Xirp1 (Xin actin-binding repeat-containing protein 1) in Mus musculus

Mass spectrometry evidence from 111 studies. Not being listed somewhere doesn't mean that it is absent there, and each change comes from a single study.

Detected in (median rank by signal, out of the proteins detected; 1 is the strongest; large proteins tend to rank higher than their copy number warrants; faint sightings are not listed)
- diaphragm | no. 200 of 6100 (1 study)
- flexor digitorum brevis muscle | no. 290 of 1700 (1 study)
- muscle-tendon junction | no. 460 of 3400 (1 study)
- plantaris muscle | no. 150 of 300 (1 study)
- soleus muscle | no. 450 of 2700 (9 studies, middle half 320 to 610)
- heart left ventricle | no. 450 of 2500 (6 studies, 350 to 920)
- heart infarct border zone | no. 510 of 2900 (1 study)
- heart | no. 570 of 3400 (31 studies, middle half 350 to 880)
- left ventricle | no. 680 of 4700 (6 studies, 390 to 1400)
- cardiac outflow tract | no. 820 of 6200 (1 study)
- right ventricle | no. 760 of 4800 (4 studies, 490 to 1400)
- embryonic heart ventricle | no. 250 of 500 (1 study)
- muscle | no. 720 of 3500 (1 study)
- quadriceps muscle | no. 800 of 4000 (3 studies, 750 to 840)
- aorta | no. 850 of 4400 (3 studies, 570 to 2000)
- skeletal muscle | no. 780 of 3500 (14 studies, middle half 550 to 1000)
- tibialis anterior muscle | no. 640 of 2000 (3 studies, 600 to 850)
- muscle stem cells | no. 1200 of 6900 (1 study)
- C2C12 myotubes | no. 900 of 3700 (4 studies, 320 to 1800)
- tendon | no. 890 of 3600 (1 study)
- triceps brachii muscle | no. 760 of 2000 (1 study)
- gastrocnemius muscle | no. 1000 of 3400 (5 studies, 440 to 1200)
- aortic root | no. 920 of 2400 (1 study)
- left atrium | no. 1400 of 5300 (2 studies, 450 to 2300)
- extensor digitorum longus muscle | no. 1100 of 3400 (2 studies, 470 to 1800)
- back skin | no. 1200 of 3600 (1 study)
- right atrium | no. 1500 of 5500 (2 studies, 480 to 2500)
- thoracic aorta | no. 1800 of 7900 (1 study)
- cardiomyocytes | no. 890 of 1800 (3 studies, 320 to 1200)
- primary myoblasts | no. 1700 of 5000 (2 studies, 400 to 3000)
- superior mesenteric artery | no. 1600 of 2400 (1 study)
- rectus femoris muscle | no. 1700 of 2700 (1 study)
- glomeruli | no. 4100 of 9700 (1 study)
- NIH-3T3 cells | no. 3400 of 5700 (1 study)
- C2C12 cells | no. 3600 of 6100 (2 studies, 2800 to 4400)
- kidney glomerulus | no. 5100 of 8800 (1 study)
- lung | no. 6800 of 9700 (1 study)

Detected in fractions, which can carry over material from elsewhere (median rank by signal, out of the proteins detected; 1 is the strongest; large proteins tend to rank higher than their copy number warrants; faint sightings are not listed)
- triceps brachii muscle, myofibrillar fraction | no. 96 of 460 (1 study)
- gastrocnemius muscle, soluble fraction | no. 320 of 4300 (1 study)
- heart, membranes | no. 420 of 4900 (1 study)
- skeletal muscle, insoluble fraction | no. 480 of 1800 (1 study)
- heart, decellularized extracellular matrix | no. 600 of 2600 (1 study)
- skeletal muscle, soluble fraction | no. 770 of 3100 (1 study)
- heart left ventricle, soluble fraction | no. 1300 of 5500 (1 study)
- primary myoblasts, cytoplasm | no. 1100 of 3800 (1 study)

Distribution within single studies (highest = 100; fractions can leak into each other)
- heart 100, skeletal muscle 56, subcutaneous white adipose tissue 3, gonadal adipose tissue 3

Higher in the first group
- gastrocnemius muscle of adult male mice | COX10 knockout vs wild type | 1.7x (n=3)
- hearts of 26-day-old Bud23 fl/fl mice | Bud23 knockout (Mck-Cre) vs Cre-negative littermate control | 2.4x (n=3)
- heart of young mice | cardiac-specific Cox10 knockout vs wild type | 1.6x (n=5)
- heart tissue of adult mice | transverse aortic constriction (7 days) vs sham surgery (7 days) | 2.1x (n=4)
- hearts of mice | AAV wild-type Rbm20 vs PBS, in wild-type mice | 1.8x (n=4)
- hearts of mice | Rbm20-R636Q homozygous (DCM) vs wild type, both given PBS | 2.1x (n=4)
- left ventricular cardiac tissue of six-month-old mice | desmin knock-out vs wild type | 2.7x (n=5)
- primary myoblasts isolated from mouse gastrocnemius muscle and expanded in culture | ERK inhibitor (24 h) vs DMSO | 6.1x (n=3)
- laser-microdissected type I fibers of soleus and tibialis anterior muscle from mice | homozygous R349P desmin knock-in vs wild type, type I fibers | 3x (n=3)
- laser-microdissected type IIa fibers of soleus and tibialis anterior muscle from mice | homozygous R349P desmin knock-in vs wild type, type IIa fibers | 3.1x (n=3)
- back skin of adult mice | cligosiban vs vehicle gel, both with imiquimod | 1.6x (n=6)
- soleus muscle of adult male C57BL/6J mice | hypergravity (3 g) vs normal gravity (1 g) | 1.6x (n=5)
- tibialis anterior muscle of adult C57BL/6 mice electroporated with plasmid | MuRF1 overexpression vs empty vector control | 2.3x (n=4)

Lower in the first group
- aorta arch of adult male Ldlr-/- mice | high-fat diet vs normal chow diet | 2.1x (n=5)
- C2C12 mouse myotubes | sorafenib vs DMSO | 18x (n=3)
- muscle stem cells from geriatric mice, cultured for 72 h vs muscle stem cells from young mice, cultured for 72 h | geriatric vs young, both with control GFP adenovirus | 2.5x (n=3)

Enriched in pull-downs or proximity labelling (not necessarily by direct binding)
- streptavidin pull-downs from sternocleidomastoid muscle of biotin-injected mice | neurofascin-155-TurboID proximity labelling vs no-TurboID control | quantified only in Nfasc-TurboID (n=2)

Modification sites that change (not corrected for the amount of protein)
- S119 phosphorylation (O70373): left ventricle tissue of adult mice | enalapril and metoprolol vs saline, in sham-operated mice | 4.9x lower (n=6)
- S208 phosphorylation (O70373): left ventricle tissue of adult mice | enalapril and metoprolol vs saline, in sham-operated mice | 2x lower (n=6)
- S295 phosphorylation (O70373): left ventricle tissue of adult mice | enalapril and metoprolol vs saline, in sham-operated mice | 2.6x lower (n=6)
- S533 phosphorylation (O70373): left ventricle tissue of adult mice | enalapril and metoprolol vs saline, in sham-operated mice | 3.6x lower (n=6)
- S688 phosphorylation (O70373): left ventricle tissue of adult mice | enalapril and metoprolol vs saline, in sham-operated mice | 4.9x lower (n=6)